# Triticum aestivum LOC123127922 (tripeptidyl-peptidase II) [A0A3B6NST6]

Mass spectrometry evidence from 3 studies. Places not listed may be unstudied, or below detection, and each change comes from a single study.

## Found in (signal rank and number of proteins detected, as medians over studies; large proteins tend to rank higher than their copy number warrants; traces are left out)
root	no. 170 of 6100 (1 study)
yeast bread (Triticum aestivum with Saccharomyces cerevisiae)	no. 840 of 1400 (1 study)
wheat flour	no. 1100 of 1900 (1 study)

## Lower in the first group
drought (20% PEG-6000, 8 days) vs control — leaves of hydroponically grown wheat seedlings (cultivar Leningradskaya 6) — 2.3x (n=3)